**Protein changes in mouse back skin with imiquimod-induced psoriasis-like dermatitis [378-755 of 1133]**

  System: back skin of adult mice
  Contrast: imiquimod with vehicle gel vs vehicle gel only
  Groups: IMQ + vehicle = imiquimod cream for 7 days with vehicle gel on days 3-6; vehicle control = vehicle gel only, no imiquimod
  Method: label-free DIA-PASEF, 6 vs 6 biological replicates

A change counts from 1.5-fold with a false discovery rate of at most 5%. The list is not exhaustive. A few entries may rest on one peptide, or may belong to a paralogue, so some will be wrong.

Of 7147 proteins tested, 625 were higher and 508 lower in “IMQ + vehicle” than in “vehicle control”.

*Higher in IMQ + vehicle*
  Cyp26b1 — 2.7-fold, 6/6 agree
  Stom — 2.7-fold, 6/6 agree
  Igf2bp3 — 2.7-fold, 6/6 agree
  Fgg — 2.7-fold, 6/6 agree
  Ikbke — 2.7-fold, 6/6 agree
  Fcgr2 — 2.7-fold, 6/6 agree
  B4galnt1 — 2.7-fold, 6/6 agree
  Krtdap — 2.7-fold, 6/6 agree
  Il16 — 2.7-fold, 6/6 agree
  Lrrc25 — 2.7-fold, 6/6 agree
  Rassf5 — 2.7-fold, 6/6 agree
  Pik3cg — 2.7-fold, 6/6 agree
  Nckap1l — 2.7-fold, 6/6 agree
  Mpv17l2 — 2.7-fold, 5/5 agree
  Porcn — 2.6-fold, 6/6 agree
  Sting1 — 2.6-fold, 6/6 agree
  Tti1 — 2.6-fold, 6/6 agree
  Slc37a2 — 2.6-fold, 6/6 agree
  Ptk6 — 2.6-fold, 6/6 agree
  C5ar1 — 2.6-fold, 6/6 agree
  Pilra — 2.6-fold, 6/6 agree
  Apobr — 2.6-fold, 6/6 agree
  Abi3 — 2.6-fold, 6/6 agree
  Sash3 — 2.6-fold, 6/6 agree
  Ctss — 2.6-fold, 6/6 agree
  Selenow — 2.6-fold, 2/2 agree
  Stard4 — 2.6-fold, 6/6 agree
  Itih4 — 2.6-fold, 6/6 agree
  Ig lambda-1 chain V region (P01723) — 2.6-fold, 6/6 agree
  Serpina3f — 2.6-fold, 6/6 agree
  Grem1 — 2.6-fold, 6/6 agree
  Iqch — 2.5-fold, 3/3 agree
  Jchain — 2.5-fold, 6/6 agree
  Sbno2 — 2.5-fold, 6/6 agree
  Cyrib — 2.5-fold, 6/6 agree
  Pfkfb4 — 2.5-fold, 6/6 agree
  Aqp3 — 2.5-fold, 6/6 agree
  Pik3cd — 2.5-fold, 6/6 agree
  Tmem40 — 2.5-fold, 6/6 agree
  Lgmn — 2.5-fold, 6/6 agree
  Alox5ap — 2.5-fold, 6/6 agree
  Aldh3b1 — 2.5-fold, 6/6 agree
  Crabp2 — 2.5-fold, 6/6 agree
  Hsd11b1 — 2.5-fold, 6/6 agree
  Ptprj — 2.5-fold, 6/6 agree
  Sdcbp2 — 2.5-fold, 6/6 agree
  Ig heavy chain V region 441 (P01806) — 2.5-fold, 6/6 agree
  Mpeg1 — 2.4-fold, 6/6 agree
  Klk7 — 2.4-fold, 6/6 agree
  Col4a2 — 2.4-fold, 6/6 agree
  Lypd3 — 2.4-fold, 6/6 agree
  Cp — 2.4-fold, 6/6 agree
  Cd38 — 2.4-fold, 6/6 agree
  Ighg1 — 2.4-fold, 6/6 agree
  Proc — 2.4-fold, 5/6 agree
  Hvcn1 — 2.4-fold, 6/6 agree
  Card9 — 2.4-fold, 6/6 agree
  Plek — 2.4-fold, 6/6 agree
  Cd300ld3 — 2.4-fold, 6/6 agree
  Cd200r1 — 2.4-fold, 6/6 agree
  Ubl3 — 2.3-fold, 6/6 agree
  Acp5 — 2.3-fold, 6/6 agree
  Serpina3n — 2.3-fold, 6/6 agree
  Mmp3 — 2.3-fold, 6/6 agree
  Fam162a — 2.3-fold, 6/6 agree
  Tnfaip8l2 — 2.3-fold, 6/6 agree
  Nat8f7/Nat8f3 — 2.3-fold, 6/6 agree
  Gpx1 — 2.3-fold, 6/6 agree
  Kctd4 — 2.3-fold, 6/6 agree
  Akr1b8 — 2.3-fold, 6/6 agree
  Ig alpha chain C region (P01878) — 2.3-fold, 6/6 agree
  Hmgcr — 2.3-fold, 6/6 agree
  Ass1 — 2.3-fold, 6/6 agree
  Crispld2 — 2.3-fold, 6/6 agree
  Serpinb1a — 2.3-fold, 6/6 agree
  Pirb — 2.3-fold, 6/6 agree
  Gsto1 — 2.3-fold, 6/6 agree
  Galnt7 — 2.3-fold, 6/6 agree
  Lcat — 2.3-fold, 5/5 agree
  Chit1 — 2.2-fold, 6/6 agree
  Rab31 — 2.2-fold, 6/6 agree
  Bpifc — 2.2-fold, 6/6 agree
  Psd4 — 2.2-fold, 6/6 agree
  Myo1f — 2.2-fold, 6/6 agree
  Col4a3 — 2.2-fold, 6/6 agree
  Ces2c — 2.2-fold, 6/6 agree
  Spi1 — 2.2-fold, 6/6 agree
  Arrb2 — 2.2-fold, 6/6 agree
  Nbeal2 — 2.2-fold, 6/6 agree
  Slc2a1 — 2.2-fold, 6/6 agree
  Plscr1 — 2.2-fold, 6/6 agree
  Irak3 — 2.2-fold, 6/6 agree
  Tifa — 2.2-fold, 6/6 agree
  Sptlc2 — 2.2-fold, 6/6 agree
  Cfp — 2.2-fold, 6/6 agree
  Gpld1 — 2.1-fold, 6/6 agree
  Ambp — 2.1-fold, 6/6 agree
  Xdh — 2.1-fold, 6/6 agree
  Cd5l — 2.1-fold, 6/6 agree
  Gba2 — 2.1-fold, 6/6 agree
  Gm2a — 2.1-fold, 6/6 agree
  Plaur — 2.1-fold, 6/6 agree
  Alox12b — 2.1-fold, 6/6 agree
  Tdh — 2.1-fold, 6/6 agree
  Slc28a2 — 2.1-fold, 6/6 agree
  Mapt — 2.1-fold, 5/5 agree
  Syngr2 — 2.1-fold, 6/6 agree
  Hcar2 — 2.1-fold, 6/6 agree
  Ccdc88b — 2.1-fold, 6/6 agree
  Col4a1 — 2.1-fold, 6/6 agree
  Sult2b1 — 2.1-fold, 6/6 agree
  Elovl1 — 2.1-fold, 6/6 agree
  Gba1 — 2.1-fold, 6/6 agree
  Ugcg — 2.1-fold, 6/6 agree
  Smpdl3a — 2.1-fold, 6/6 agree
  Themis2 — 2.1-fold, 6/6 agree
  Fgd2 — 2.1-fold, 6/6 agree
  Srxn1 — 2.1-fold, 5/5 agree
  Mal2 — 2.1-fold, 6/6 agree
  Cpb2 — 2.1-fold, 6/6 agree
  Arpc5 — 2.1-fold, 6/6 agree
  Ada — 2.1-fold, 6/6 agree
  Elmo1 — 2-fold, 6/6 agree
  Tnrc6b — 2-fold, 5/5 agree
  Unc93b1 — 2-fold, 6/6 agree
  Ifnar2 — 2-fold, 6/6 agree
  Saa4 — 2-fold, 6/6 agree
  Hpgds — 2-fold, 6/6 agree
  Cd44 — 2-fold, 6/6 agree
  C5 — 2-fold, 6/6 agree
  Ripk3 — 2-fold, 6/6 agree
  Vcam1 — 2-fold, 5/5 agree
  Tlr2 — 2-fold, 6/6 agree
  Rcsd1 — 2-fold, 6/6 agree
  Asns — 2-fold, 6/6 agree
  Sh3kbp1 — 2-fold, 6/6 agree
  Arhgap25 — 2-fold, 6/6 agree
  Clk1 — 2-fold, 6/6 agree
  Cpne2 — 2-fold, 6/6 agree
  Kiaa0513 — 2-fold, 6/6 agree
  P2rx4 — 2-fold, 6/6 agree
  Ptpre — 2-fold, 6/6 agree
  Gsdmd — 2-fold, 6/6 agree
  Fchsd1 — 1.9-fold, 6/6 agree
  Plcg2 — 1.9-fold, 6/6 agree
  Dhrs9 — 1.9-fold, 6/6 agree
  Junb — 1.9-fold, 6/6 agree
  Ankmy2 — 1.9-fold, 4/4 agree
  Btk — 1.9-fold, 6/6 agree
  Sh3bp2 — 1.9-fold, 6/6 agree
  Oas3 — 1.9-fold, 6/6 agree
  Igf2bp2 — 1.9-fold, 6/6 agree
  Fmnl1 — 1.9-fold, 6/6 agree
  C1qc — 1.9-fold, 6/6 agree
  Epn3 — 1.9-fold, 6/6 agree
  Plbd1 — 1.9-fold, 6/6 agree
  Fcgr3 — 1.9-fold, 6/6 agree
  Cyth4 — 1.9-fold, 6/6 agree
  Arpc4 — 1.9-fold, 6/6 agree
  Krt14 — 1.9-fold, 6/6 agree
  Apoa4 — 1.9-fold, 6/6 agree
  Surf2 — 1.9-fold, 6/6 agree
  Ccdc186 — 1.9-fold, 6/6 agree
  Mapk13 — 1.9-fold, 6/6 agree
  Bst1 — 1.9-fold, 6/6 agree
  Fes — 1.9-fold, 6/6 agree
  Papss2 — 1.9-fold, 6/6 agree
  Prex1 — 1.9-fold, 6/6 agree
  Arhgap27 — 1.9-fold, 6/6 agree
  Ppif — 1.9-fold, 6/6 agree
  C1qb — 1.9-fold, 6/6 agree
  Igtp — 1.9-fold, 6/6 agree
  Ampd3 — 1.9-fold, 6/6 agree
  Gmip — 1.9-fold, 6/6 agree
  Actr2 — 1.9-fold, 6/6 agree
  B4galt5 — 1.9-fold, 6/6 agree
  Actr3 — 1.9-fold, 6/6 agree
  Msn — 1.9-fold, 6/6 agree
  Grn — 1.9-fold, 6/6 agree
  Swap70 — 1.9-fold, 6/6 agree
  Ugt1a7 — 1.9-fold, 6/6 agree
  Casp14 — 1.9-fold, 6/6 agree
  Serpina3g — 1.9-fold, 6/6 agree
  Arhgef10l — 1.9-fold, 6/6 agree
  Septin1 — 1.9-fold, 6/6 agree
  Eif6 — 1.9-fold, 6/6 agree
  Tmem106a — 1.9-fold, 6/6 agree
  Osmr — 1.9-fold, 6/6 agree
  Serpinb2 — 1.9-fold, 6/6 agree

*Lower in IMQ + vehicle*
  Tagln — 2.1-fold, 6/6 agree
  Cyp2b10 — 2.1-fold, 6/6 agree
  Cilp — 2.1-fold, 6/6 agree
  Efna5 — 2.1-fold, 3/3 agree
  Parp2 — 2.1-fold, 4/5 agree
  Ptms — 2-fold, 6/6 agree
  Foxp1 — 2-fold, 4/4 agree
  Akr1c18 — 2-fold, 6/6 agree
  Mybph — 2-fold, 6/6 agree
  Serpina6 — 2-fold, 6/6 agree
  Palld — 2-fold, 6/6 agree
  Gclc — 2-fold, 6/6 agree
  Serpinh1 — 2-fold, 6/6 agree
  Ptma — 2-fold, 6/6 agree
  Acsm3 — 2-fold, 2/2 agree
  Cdk2ap1 — 2-fold, 6/6 agree
  Nebl — 2-fold, 6/6 agree
  Nab2 — 2-fold, 6/6 agree
  St14 — 2-fold, 6/6 agree
  Tacstd2 — 2-fold, 6/6 agree
  Enpep — 2-fold, 6/6 agree
  Epcam — 2-fold, 6/6 agree
  S100a1 — 2-fold, 6/6 agree
  Acacb — 2-fold, 6/6 agree
  Ephx1 — 2-fold, 6/6 agree
  Scara5 — 2-fold, 6/6 agree
  Acsf2 — 2-fold, 6/6 agree
  Bmi1 — 2-fold, 6/6 agree
  Usf1/Usf2 — 2-fold, 6/6 agree
  Clec10a — 2-fold, 6/6 agree
  Nudt6 — 1.9-fold, 6/6 agree
  Hacd2 — 1.9-fold, 6/6 agree
  Nfic — 1.9-fold, 6/6 agree
  Tpbg — 1.9-fold, 6/6 agree
  Atp2b4 — 1.9-fold, 6/6 agree
  Matn2 — 1.9-fold, 6/6 agree
  Khdc4 — 1.9-fold, 4/4 agree
  Tppp — 1.9-fold, 6/6 agree
  Arhgef25 — 1.9-fold, 5/5 agree
  Atm — 1.9-fold, 6/6 agree
  Pxmp4 — 1.9-fold, 6/6 agree
  Acsbg1 — 1.9-fold, 6/6 agree
  Fap — 1.9-fold, 6/6 agree
  Cdk16 — 1.9-fold, 6/6 agree
  Celsr2 — 1.9-fold, 6/6 agree
  Wdr59 — 1.9-fold, 6/6 agree
  Myh4 — 1.9-fold, 6/6 agree
  Fmod — 1.9-fold, 6/6 agree
  Nexn — 1.9-fold, 6/6 agree
  Prkag2 — 1.9-fold, 6/6 agree
  Ephb3 — 1.9-fold, 6/6 agree
  Zbtb20 — 1.9-fold, 6/6 agree
  Meaf6 — 1.9-fold, 6/6 agree
  Tppp3 — 1.9-fold, 6/6 agree
  Gamt — 1.9-fold, 6/6 agree
  Elovl5 — 1.9-fold, 6/6 agree
  Mdc1 — 1.8-fold, 6/6 agree
  Gtf2i — 1.8-fold, 6/6 agree
  Kirrel1 — 1.8-fold, 6/6 agree
  Vnn1 — 1.8-fold, 6/6 agree
  Gpr180 — 1.8-fold, 6/6 agree
  Krt80 — 1.8-fold, 6/6 agree
  Camsap3 — 1.8-fold, 6/6 agree
  Pomgnt2 — 1.8-fold, 4/4 agree
  Cic — 1.8-fold, 6/6 agree
  Ptprk — 1.8-fold, 6/6 agree
  Oplah — 1.8-fold, 6/6 agree
  Eppk1 — 1.8-fold, 6/6 agree
  Sirt1 — 1.8-fold, 5/5 agree
  Pfn2 — 1.8-fold, 6/6 agree
  Serpinf1 — 1.8-fold, 6/6 agree
  Rmdn3 — 1.8-fold, 6/6 agree
  Thbs3 — 1.8-fold, 6/6 agree
  Thbs4 — 1.8-fold, 5/5 agree
  Cnn3 — 1.8-fold, 6/6 agree
  Ampd1 — 1.8-fold, 6/6 agree
  Plekha1 — 1.8-fold, 6/6 agree
  Trim32 — 1.8-fold, 6/6 agree
  Kif21a — 1.8-fold, 6/6 agree
  Epb41l5 — 1.8-fold, 6/6 agree
  Phf8 — 1.8-fold, 5/5 agree
  Agpat4 — 1.8-fold, 6/6 agree
  Acot1 — 1.8-fold, 6/6 agree
  Tpst1 — 1.8-fold, 5/5 agree
  Hspb1 — 1.8-fold, 6/6 agree
  Susd2 — 1.8-fold, 6/6 agree
  Nrbp2 — 1.8-fold, 6/6 agree
  Ashwin (Q922M7) — 1.8-fold, 6/6 agree
  Ergic2 — 1.8-fold, 6/6 agree
  Dusp23 — 1.8-fold, 6/6 agree
  Zyg11b — 1.8-fold, 6/6 agree
  Reck — 1.8-fold, 6/6 agree
  Aldh1a7 — 1.8-fold, 6/6 agree
  Pex11a — 1.8-fold, 6/6 agree
  Actn3 — 1.8-fold, 6/6 agree
  Hint3 — 1.8-fold, 6/6 agree
  Anxa9 — 1.8-fold, 6/6 agree
  Selenbp1 — 1.8-fold, 6/6 agree
  mt-Nd2 — 1.8-fold, 6/6 agree
  Tmod2 — 1.8-fold, 6/6 agree
  Col15a1 — 1.8-fold, 6/6 agree
  Mapk8 — 1.8-fold, 4/4 agree
  Syngr1 — 1.7-fold, 6/6 agree
  Ppt2 — 1.7-fold, 6/6 agree
  Cyp39a1 — 1.7-fold, 6/6 agree
  Nipsnap1 — 1.7-fold, 6/6 agree
  Tecr — 1.7-fold, 6/6 agree
  Znf219 — 1.7-fold, 5/5 agree
  Cd82 — 1.7-fold, 6/6 agree
  Wnt5a — 1.7-fold, 4/4 agree
  Grhl1 — 1.7-fold, 6/6 agree
  Cldn1 — 1.7-fold, 6/6 agree
  Arhgap24 — 1.7-fold, 4/4 agree
  Pmp2 — 1.7-fold, 4/4 agree
  Glb1l2 — 1.7-fold, 6/6 agree
  Pygb — 1.7-fold, 6/6 agree
  Tmem38a — 1.7-fold, 6/6 agree
  Rai14 — 1.7-fold, 6/6 agree
  Adgrg1 — 1.7-fold, 6/6 agree
  Enpp1 — 1.7-fold, 6/6 agree
  Fbn2 — 1.7-fold, 6/6 agree
  Uhrf1 — 1.7-fold, 6/6 agree
  Acaa1b — 1.7-fold, 4/4 agree
  Bacc1 — 1.7-fold, 6/6 agree
  Sparc — 1.7-fold, 6/6 agree
  Fut11 — 1.7-fold, 6/6 agree
  Gan — 1.7-fold, 6/6 agree
  Faah — 1.7-fold, 6/6 agree
  Frmd6 — 1.7-fold, 6/6 agree
  Ddx50 — 1.7-fold, 6/6 agree
  Kank1 — 1.7-fold, 6/6 agree
  Arhgap29 — 1.7-fold, 6/6 agree
  Gstm5 — 1.7-fold, 6/6 agree
  Ppfia2 — 1.7-fold, 6/6 agree
  Ptpn13 — 1.7-fold, 6/6 agree
  Mprip — 1.7-fold, 6/6 agree
  Rbm12b2/Rbm12b1 — 1.7-fold, 5/6 agree
  Minpp1 — 1.7-fold, 6/6 agree
  Ankh — 1.7-fold, 6/6 agree
  Dnajc17 — 1.7-fold, 6/6 agree
  Trarg1 — 1.7-fold, 5/5 agree
  Thy1 — 1.7-fold, 6/6 agree
  Dhrs7c — 1.7-fold, 6/6 agree
  Tceal5 — 1.7-fold, 5/5 agree
  Psip1 — 1.7-fold, 6/6 agree
  Arl6 — 1.7-fold, 6/6 agree
  Hace1 — 1.7-fold, 6/6 agree
  Crip1 — 1.7-fold, 6/6 agree
  Alox15 — 1.7-fold, 5/6 agree
  Bcam — 1.7-fold, 6/6 agree
  Phf2 — 1.7-fold, 6/6 agree
  Aadac — 1.7-fold, 6/6 agree
  Itga8 — 1.7-fold, 6/6 agree
  Rxra — 1.7-fold, 6/6 agree
  Dhrs7 — 1.7-fold, 6/6 agree
  Gnao1 — 1.7-fold, 6/6 agree
  Lgals12 — 1.7-fold, 6/6 agree
  Klf3 — 1.7-fold, 5/5 agree
  Itih5 — 1.7-fold, 6/6 agree
  Rida — 1.7-fold, 6/6 agree
  Tfap2a — 1.7-fold, 6/6 agree
  Reep6 — 1.7-fold, 6/6 agree
  Mfn2 — 1.7-fold, 6/6 agree
  Ppfibp1 — 1.7-fold, 6/6 agree
  Asb2 — 1.7-fold, 5/5 agree
  Hdac2 — 1.6-fold, 6/6 agree
  Dhx57 — 1.6-fold, 6/6 agree
  Prxl2a — 1.6-fold, 6/6 agree
  Sbk2 — 1.6-fold, 6/6 agree
  P4ha1 — 1.6-fold, 6/6 agree
  Met — 1.6-fold, 6/6 agree
  Mrps25 — 1.6-fold, 6/6 agree
  Phldb1 — 1.6-fold, 6/6 agree
  Ctse — 1.6-fold, 6/6 agree
  Lamb1 — 1.6-fold, 6/6 agree
  Tead1 — 1.6-fold, 6/6 agree
  Hspb8 — 1.6-fold, 6/6 agree
  Kctd15 — 1.6-fold, 6/6 agree
  Ptk7 — 1.6-fold, 6/6 agree
  Fkbp9 — 1.6-fold, 6/6 agree
  Pitrm1 — 1.6-fold, 6/6 agree
  Ptn — 1.6-fold, 6/6 agree
  Itprid2 — 1.6-fold, 6/6 agree
  Kdm2b — 1.6-fold, 6/6 agree
  Dpep1 — 1.6-fold, 6/6 agree
  Crat — 1.6-fold, 6/6 agree
  Msi2 — 1.6-fold, 6/6 agree
  Col12a1 — 1.6-fold, 6/6 agree
  Mospd2 — 1.6-fold, 6/6 agree